Title: LSM1 U6 snRNA-associated Sm-like protein LSm1, Homo sapiens (entries 1 to 257 of 515)

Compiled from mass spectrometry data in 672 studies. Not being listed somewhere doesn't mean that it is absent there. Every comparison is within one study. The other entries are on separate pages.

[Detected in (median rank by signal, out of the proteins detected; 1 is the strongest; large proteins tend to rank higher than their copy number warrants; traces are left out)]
- 2-cell embryo; no. 240 of 6100 (1 study)
- germinal vesicle oocytes; no. 240 of 6000 (1 study)
- blastocyst; no. 360 of 5800 (1 study)
- MDA-MB-415 cells; no. 550 of 4000 (1 study)
- OV81.2 cells; no. 760 of 7200 (1 study)
- LP-1 cells; no. 950 of 8100 (1 study)
- IMR-90 cells; no. 1100 of 7500 (1 study)
- OPM-2 cells; no. 1100 of 8100 (1 study)
- stem cell-derived islets; no. 890 of 4700 (1 study)
- mammary xenograft tumor (Homo sapiens with Mus musculus); no. 1200 of 8100 (1 study)
- VL-17A cells; no. 1100 of 6100 (1 study)
- Flp-In 293 cells; no. 1300 of 7700 (1 study)
- HCC1937 cells; no. 990 of 4100 (1 study)
- BT-20 cells; no. 1000 of 4000 (1 study)
- H1299 cells; no. 1300 of 5900 (2 studies, 1200 to 1400)
- cardiac organoids; no. 1400 of 6600 (1 study)
- A1847 cells; no. 1200 of 4400 (1 study)
- HMy2.C1R cells; no. 1600 of 7700 (1 study)
- lymphoma cell lines; no. 1800 of 9100 (1 study)
- rectal cancer; no. 1200 of 4000 (1 study)
- iPSC-derived midbrain dopaminergic neurons; no. 1600 of 6800 (2 studies, 1000 to 2100)
- NLF cells; no. 1100 of 3600 (1 study)
- hepatic progenitor cells; no. 1100 of 3400 (1 study)
- HEK293T cells (Homo sapiens with Severe acute respiratory syndrome coronavirus 2); no. 1400 of 5200 (1 study)
- Huh7 cells; no. 1800 of 8200 (5 studies, 1200 to 4000)
- hepatocyte-like cells; no. 1100 of 3300 (1 study)
- colon cancer cells; no. 1600 of 6100 (1 study)
- pancreas; no. 1500 of 5400 (2 studies, 700 to 2200)
- QH cells; no. 1200 of 3500 (1 study)
- AMO-1 cells; no. 1500 of 5300 (1 study)
- HGEK-16 gingival keratinocytes (Homo sapiens with Aggregatibacter aphrophilus); no. 1200 of 3300 (1 study)
- ChiPS4 cells; no. 1300 of 3900 (1 study)
- oocytes; no. 890 of 1900 (1 study)
- differentiated neural progenitor cells; no. 1600 of 5900 (1 study)
- IMR-32 cells; no. 1200 of 3200 (1 study)
- SK-N-BE(2)-C cells; no. 1400 of 4700 (1 study)
- iPSC-derived macrophages; no. 2000 of 9100 (1 study)
- HEK293 Flp-In cells; no. 1900 of 8400 (1 study)
- prostate cancer cells; no. 2100 of 9600 (1 study)
- lentoid bodies; no. 2000 of 8700 (1 study)
- HGEK-16 gingival keratinocytes (Homo sapiens with Aggregatibacter aphrophilus with Aggregatibacter actinomycetemcomitans); no. 1200 of 3300 (1 study)
- cardiac endothelial cells; no. 2000 of 8400 (1 study)
- MelJuSo cells; no. 1800 of 6700 (1 study)
- MV4-11 cells; no. 1800 of 6300 (6 studies, 820 to 3200)
- SK-MEL-147 cells; no. 2000 of 8000 (1 study)
- HCT-15 cells; no. 1700 of 5900 (2 studies, 780 to 2700)
- colorectal cancer organoids; no. 1800 of 6200 (3 studies, 1100 to 3500)
- teratoma; no. 1300 of 3400 (1 study)
- HGEK-16 gingival keratinocytes; no. 1300 of 3100 (1 study)
- brain endothelial cells; no. 2100 of 8500 (1 study)
- pancreatic islets; no. 1900 of 6900 (1 study)
- skin organoid epidermis; no. 1900 of 7100 (1 study)
- bone marrow; no. 1400 of 3800 (2 studies, 1300 to 1600)
- MO3.13 cells; no. 1200 of 2600 (2 studies, 400 to 2000)
- ocular surface; no. 930 of 1600 (1 study)
- liver endothelial cells; no. 2100 of 8400 (1 study)
- coronary artery endothelial cells; no. 1600 of 4800 (2 studies, 980 to 2200)
- menstrual blood-derived mesenchymal stem cells; no. 840 of 1300 (1 study)
- aortic endothelial cells; no. 2200 of 8600 (1 study)
- OE33 cells; no. 1400 of 3700 (1 study)
- HMEC-1 cells; no. 1400 of 3300 (1 study)
- Jurkat cells; no. 1900 of 6500 (15 studies, middle half 1600 to 2600)
- A2780 cells; no. 2100 of 7600 (2 studies, 1200 to 2900)
- temporal lobe; no. 1500 of 3800 (1 study)
- BT-474 cells; no. 2100 of 8000 (2 studies, 2100 to 2200)
- mobilized peripheral blood CD34+ cells; no. 2200 of 8300 (1 study)
- articular chondrocytes; no. 2000 of 7200 (1 study)
- umbilical vein endothelial cells; no. 1900 of 5900 (2 studies, 1700 to 2000)
- HUVEC; no. 2300 of 8500 (3 studies, 2000 to 3700)
- NBL-S cells; no. 1500 of 3900 (1 study)
- kidney endothelial cells; no. 2300 of 8500 (1 study)
- leukemic stem/progenitor cells; no. 2200 of 7800 (1 study)
- H1792 cells; no. 1300 of 2900 (1 study)
- HGEK-16 gingival keratinocytes (Homo sapiens with Aggregatibacter actinomycetemcomitans); no. 1400 of 3300 (1 study)
- endometrium; no. 1600 of 4000 (1 study)
- MCF10A cells; no. 2300 of 8400 (2 studies, 2200 to 2400)
- skull; no. 1600 of 4200 (2 studies, 620 to 2700)
- SW1463 cells; no. 2400 of 8600 (1 study)
- NT2-D1 cells; no. 1800 of 4800 (1 study)
- endothelial colony forming cells; no. 2400 of 8300 (1 study)
- meninges; no. 1400 of 3100 (1 study)
- KM12 cells; no. 2100 of 6700 (1 study)
- thyroid; no. 1200 of 2200 (1 study)
- induced pluripotent stem cells; no. 2300 of 7700 (13 studies, middle half 1900 to 3100)
- lung endothelial cells; no. 2400 of 8500 (1 study)
- SK-MEL-239 cells; no. 1800 of 4700 (1 study)
- bone marrow reticulocytes; no. 1100 of 1700 (1 study)
- HCA2 fibroblasts; no. 1200 of 2000 (1 study)
- glioblastoma cells; no. 2200 of 6800 (4 studies, 1300 to 5000)
- blood outgrowth endothelial cells; no. 2400 of 8300 (1 study)
- HAP1 cells; no. 2200 of 7100 (7 studies, 1300 to 3000)
- lung microvascular endothelial cells; no. 1800 of 4600 (1 study)
- vertebra; no. 2000 of 5700 (1 study)
- THP-1 cells (Homo sapiens with Semliki Forest virus); no. 1900 of 4900 (1 study)
- iPS cells; no. 2300 of 7100 (2 studies, 2200 to 2400)
- SH-SY5Y cells; no. 2300 of 7100 (10 studies, middle half 1900 to 2500)
- A549-ACE2 cells (Homo sapiens with Severe acute respiratory syndrome coronavirus 2); no. 2100 of 5700 (3 studies, 2000 to 3400)
- frontal cortex; no. 1700 of 3900 (2 studies, 1200 to 2200)
- KGN cells; no. 1800 of 4200 (2 studies, 1400 to 2200)
- Huh7 xenograft tumor (Homo sapiens with Mus musculus); no. 1800 of 4400 (1 study)
- BT40 cells; no. 1900 of 4600 (1 study)
- dental pulp stem cells; no. 1800 of 4400 (1 study)
- brainstem organoids; no. 1500 of 3000 (1 study)
- K562 cells; no. 2200 of 6000 (20 studies, middle half 1600 to 3400)
- Calu-3 cells (Homo sapiens with Severe acute respiratory syndrome coronavirus 2); no. 2400 of 7400 (4 studies, 1100 to 4600)
- SU-DIPGXIII cells; no. 1400 of 2600 (1 study)
- DLD-1 cells; no. 2100 of 5600 (6 studies, 1000 to 4500)
- pelvis; no. 2100 of 5400 (1 study)
- HEK293T cells; no. 2200 of 5700 (34 studies, middle half 1400 to 3000)
- jejunal mucosa; no. 2300 of 6400 (1 study)
- dermal fibroblasts; no. 2200 of 5900 (3 studies, 2200 to 3200)
- BE(2)-C cells; no. 2100 of 5400 (2 studies, 1000 to 3300)
- breast tumor; no. 1600 of 3100 (2 studies, 1300 to 1900)
- DAOY cells; no. 2300 of 5900 (2 studies, 1700 to 2900)
- carotid atherosclerotic plaque; no. 2000 of 4400 (1 study)
- tear fluid; no. 1600 of 3100 (2 studies, 1300 to 2000)
- A549-ACE2 cells; no. 2200 of 5700 (3 studies, 2100 to 3600)
- neuroblastoma cells; no. 1800 of 3800 (1 study)
- RD cells; no. 2600 of 7700 (2 studies, 2000 to 3200)
- breast; no. 2500 of 7300 (1 study)
- LS174T cells; no. 2300 of 6000 (1 study)
- vertebra bone marrow; no. 2200 of 5400 (1 study)
- cerebral organoids; no. 2500 of 6800 (5 studies, 1600 to 3700)
- mature monocyte-derived dendritic cells (Homo sapiens with human herpesvirus 2); no. 1800 of 3800 (1 study)
- bronchoalveolar lavage fluid; no. 2000 of 4600 (1 study)
- iPSC-derived cortical neurons; no. 2200 of 5500 (2 studies, 1800 to 2600)
- skeletal muscle myotubes; no. 1800 of 3600 (1 study)
- QBI-293 cells; no. 2500 of 7000 (1 study)
- A549-ACE2 cells (Homo sapiens with Severe acute respiratory syndrome-related coronavirus); no. 2300 of 5700 (1 study)
- SW480 cells; no. 2800 of 8500 (3 studies, 2600 to 3700)
- HFFF-TERT fibroblasts (Homo sapiens with human cytomegalovirus); no. 2300 of 5800 (1 study)
- HEK293 cells; no. 2500 of 7000 (28 studies, middle half 2000 to 3000)
- keratinocytes; no. 2000 of 4200 (3 studies, 1700 to 2300)
- induced hepatocytes; no. 2300 of 5900 (1 study)
- colorectal adenoma; no. 2400 of 6300 (2 studies, 1500 to 3400)
- WM-266-4 cells; no. 1500 of 2500 (1 study)
- pluripotent stem cells; no. 2300 of 5600 (1 study)
- THP-1 macrophages; no. 2200 of 4800 (6 studies, 1800 to 2500)
- hTERT RPE-1 cells; no. 2600 of 7100 (3 studies, 1200 to 4600)
- T-REx-293 cells; no. 2600 of 7100 (2 studies, 2200 to 3000)
- exocrine pancreas; no. 2400 of 5800 (2 studies, 1900 to 2800)
- microglia; no. 2700 of 7200 (1 study)
- KG-1a cells; no. 2400 of 6000 (1 study)
- epidermis of skin equivalent; no. 1900 of 3700 (1 study)
- skin tumor; no. 2500 of 6500 (1 study)
- adipose-derived stem cells; no. 1700 of 3100 (1 study)
- OVCAR-8 cells; no. 2500 of 6300 (2 studies, 950 to 4100)
- induced neurons; no. 2800 of 7600 (3 studies, 2300 to 6400)
- BeWo b30 cells; no. 2000 of 4000 (1 study)
- MM.1S cells; no. 2400 of 5600 (8 studies, middle half 1900 to 2900)
- PANC-1 cells; no. 2900 of 8200 (2 studies, 2800 to 3000)
- T-ALL cells; no. 2200 of 4800 (2 studies, 830 to 3600)
- stratum corneum; no. 1900 of 3500 (1 study)
- SKOV3-IP1 cells; no. 2500 of 6300 (1 study)
- HUVEC-CS cells; no. 2500 of 5900 (1 study)
- OVCAR-3 cells; no. 3000 of 8700 (2 studies, 2500 to 3500)
- OV231 cells; no. 2700 of 7200 (1 study)
- cancer-associated fibroblasts; no. 2600 of 6700 (2 studies, 1800 to 3500)
- SUM159PT cells; no. 2400 of 5500 (3 studies, 2400 to 4400)
- SK-MEL-2 cells; no. 2600 of 6600 (1 study)
- bone marrow mesenchymal progenitor cells; no. 1900 of 3500 (1 study)
- neutrophils; no. 1800 of 3000 (3 studies, 1600 to 2000)
- podocytes; no. 1600 of 2400 (1 study)
- PC-3 cells; no. 2800 of 7200 (6 studies, 2000 to 3900)
- RPE1 cells; no. 1800 of 3000 (3 studies)
- AC16 cells; no. 2600 of 6500 (2 studies, 2100 to 3200)
- iPSC-derived cardiomyocytes; no. 2600 of 6400 (4 studies, 1100 to 3400)
- MCF-7 cells; no. 2400 of 5400 (16 studies, middle half 2100 to 3000)
- iPSC-derived cardiomyocyte differentiation culture; no. 2200 of 4400 (1 study)
- Kasumi-1 cells; no. 2400 of 5200 (2 studies, 1600 to 3200)
- BLM cells; no. 2900 of 7700 (1 study)
- MIA PaCa-2 cells; no. 2700 of 6500 (6 studies, 1900 to 4300)
- liver sinusoidal endothelial cells; no. 2700 of 6800 (1 study)
- MOLM-13 cells; no. 2900 of 7600 (2 studies, 2600 to 3200)
- COR-L24 cells; no. 3100 of 8500 (1 study)
- iPSC-derived neurons; no. 2700 of 6800 (4 studies, 1700 to 3400)
- platelets; no. 2100 of 3800 (2 studies, 1300 to 2800)
- DU145 cells; no. 2600 of 6200 (2 studies, 1700 to 3600)
- circulating osteoprogenitor cells; no. 1800 of 2900 (1 study)
- low-grade serous ovarian carcinoma cell lines; no. 2500 of 5500 (1 study)
- BEAS-2B cells; no. 1700 of 2500 (1 study)
- monocyte-derived mature dendritic cells; no. 2100 of 3900 (1 study)
- peripheral blood leukocytes; no. 2100 of 4100 (1 study)
- PEO1 cells; no. 2700 of 6300 (1 study)
- SeAx cells; no. 2000 of 3500 (1 study)
- jejunal enteroids; no. 2800 of 6700 (1 study)
- skin fibroblasts; no. 2300 of 4500 (5 studies, 1700 to 3400)
- myoblasts; no. 2000 of 3400 (1 study)
- HepG2 cells; no. 2800 of 7000 (16 studies, middle half 2300 to 3500)
- HT-1080 cells; no. 2400 of 5000 (5 studies, 2100 to 3300)
- AGS cells; no. 2500 of 5300 (3 studies, 2200 to 3000)
- AsPC-1 cells; no. 2100 of 4000 (1 study)
- A431 cells; no. 3000 of 7900 (3 studies, 2900 to 3200)
- HMC3 cells; no. 3100 of 8100 (2 studies, 2700 to 3400)
- SET-2 cells; no. 2600 of 5900 (1 study)
- MNT-1 cells; no. 2600 of 5800 (2 studies, 2500 to 2700)
- patient-derived glioblastoma cells; no. 2200 of 4100 (1 study)
- THP-1 cells; no. 2400 of 5100 (11 studies, middle half 1400 to 3500)
- EGI-1 cells; no. 2600 of 5800 (1 study)
- JJN-3 cells; no. 3200 of 8400 (1 study)
- iPSC-derived podocytes; no. 2000 of 3400 (1 study)
- naive pluripotent stem cells; no. 2300 of 4300 (1 study)
- 22Rv1 cells; no. 2800 of 6300 (4 studies, 1900 to 4600)
- high-grade glioma; no. 2300 of 4600 (1 study)
- RPMI-8226 cells; no. 2700 of 6200 (2 studies, 2600 to 2900)
- H9 embryonic stem cells; no. 2300 of 4600 (1 study)
- bone marrow plasma cells; no. 2200 of 3900 (1 study)
- N/TERT keratinocytes; no. 2400 of 4700 (1 study)
- MEG-01 cells; no. 3000 of 7300 (2 studies, 1200 to 4700)
- THP-1 cells (Homo sapiens with Mycobacterium marinum); no. 1900 of 3100 (1 study)
- LPS141 cells; no. 2900 of 6600 (1 study)
- T24 cells; no. 3100 of 7700 (2 studies, 2800 to 3400)
- blood neutrophils; no. 2300 of 4300 (4 studies, 1600 to 3400)
- HEL cells; no. 2600 of 5500 (1 study)
- jejunal enterocytes; no. 2800 of 6200 (1 study)
- PSN1 cells; no. 3300 of 8900 (1 study)
- colon organoids; no. 3000 of 7500 (1 study)
- heart left ventricle; no. 2900 of 6800 (2 studies, 2600 to 3200)
- skeletal muscle; no. 1900 of 3000 (2 studies, 1200 to 2700)
- ALL-SIL cells; no. 2000 of 3300 (1 study)
- CD8+ T cells; no. 1900 of 2900 (1 study)
- NCI-H1975 cells; no. 3200 of 7900 (1 study)
- left ventricle; no. 2800 of 6200 (3 studies, 2500 to 2900)
- Ramos cells; no. 2900 of 6600 (3 studies, 2300 to 3600)
- monocyte-derived macrophages; no. 2700 of 5700 (6 studies, 1600 to 3300)
- cholangiocytes; no. 3100 of 7500 (1 study)
- choroid plexus organoids; no. 2800 of 6300 (1 study)
- 92-1 cells; no. 1900 of 2900 (1 study)
- aortic smooth muscle cells; no. 2600 of 5300 (1 study)
- T47D cells; no. 2200 of 3800 (3 studies, 1500 to 2600)
- OE19 cells; no. 2100 of 3200 (1 study)
- urinary bladder; no. 2400 of 4600 (1 study)
- mature monocyte-derived dendritic cells (Homo sapiens with human herpesvirus 1); no. 2200 of 3800 (1 study)
- MDA-MB-231 cells; no. 2500 of 4900 (8 studies, middle half 2100 to 2700)
- VCaP cells; no. 3100 of 7100 (1 study)
- kidney; no. 2400 of 4500 (1 study)
- KG-1 cells; no. 2800 of 6000 (1 study)
- SK-N-BE(2) cells; no. 3000 of 6600 (2 studies, 2600 to 3300)
- skin-derived mast cells; no. 2300 of 4100 (1 study)
- iPSC-derived myoblasts; no. 2800 of 5700 (1 study)
- hepatocytes; no. 2400 of 4300 (2 studies, 2200 to 2600)
- HFF-1 cells; no. 2700 of 5400 (3 studies, 2000 to 2900)
- neural progenitor cells; no. 3200 of 7500 (2 studies, 2000 to 4400)
- fibroblasts; no. 3200 of 7300 (3 studies, 2300 to 4100)
- mature monocyte-derived dendritic cells; no. 2300 of 3800 (1 study)
- stem cell-derived cerebral organoids; no. 2800 of 5600 (1 study)
- monocyte-derived mature dendritic cells (Homo sapiens with Human alphaherpesvirus 2); no. 2300 of 3900 (1 study)
- cultured cancer cells; no. 3400 of 8300 (1 study)
- A549 cells (Homo sapiens with Human adenovirus C serotype 5); no. 2800 of 5600 (1 study)
- myoblasts (Homo sapiens with Zika virus); no. 2100 of 3300 (1 study)
- LNCaP cells; no. 3000 of 6400 (4 studies, 1800 to 4300)
- SK-OV-3 cells; no. 2300 of 3900 (2 studies, 1700 to 3000)
- peripheral blood leukemia cells; no. 2800 of 5600 (3 studies, 2800 to 3100)
- kidney organoids; no. 2300 of 3800 (2 studies, 2300 to 2400)
- iPSC-derived astrocytes (Homo sapiens with JC polyomavirus); no. 3300 of 7600 (1 study)
- H4 cells; no. 2700 of 5100 (1 study)
- OCI-AML2 cells; no. 2700 of 5200 (2 studies, 1700 to 3800)